thiH – Thiamine biosynthesis protein ThiH, Clostridioides difficile

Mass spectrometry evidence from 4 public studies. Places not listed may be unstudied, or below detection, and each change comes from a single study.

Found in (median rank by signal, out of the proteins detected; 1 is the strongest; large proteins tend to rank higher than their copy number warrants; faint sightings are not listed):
- spores: no. 130 of 1100 (1 study)
- cultured cells (Clostridioides difficile with Agathobacter rectalis): no. 260 of 1700 (1 study)
- cultured cells: no. 300 of 1600 (3 studies, 210 to 360)